**ROBO2 – Uncharacterized protein in Gallus gallus**

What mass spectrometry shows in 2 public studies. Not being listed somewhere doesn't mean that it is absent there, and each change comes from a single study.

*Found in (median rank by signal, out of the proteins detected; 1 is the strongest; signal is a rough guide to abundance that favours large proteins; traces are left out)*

- brain; no. 1700 of 6300 (1 study)

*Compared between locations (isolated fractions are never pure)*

- Gallus gallus embryo cells; migrasomes (collagen) vs cell body: 1.6-fold higher (n=3)
- Gallus gallus embryo cells; migrasomes (trypsin) vs cell body: 1.7-fold higher (n=2)